Glycine max C6T8A2 Beta-glucosidase

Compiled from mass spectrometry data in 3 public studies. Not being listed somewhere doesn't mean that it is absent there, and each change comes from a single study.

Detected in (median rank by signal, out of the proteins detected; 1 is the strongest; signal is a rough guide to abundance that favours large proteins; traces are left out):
- root: no. 750 of 5500 (1 study)
- leaf: no. 840 of 1900 (1 study)
- radicle: no. 1200 of 3100 (1 study)

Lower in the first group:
- 50 mM CaCl2 vs water, in radicles of germinating soybean seeds: 5.6-fold (n=3)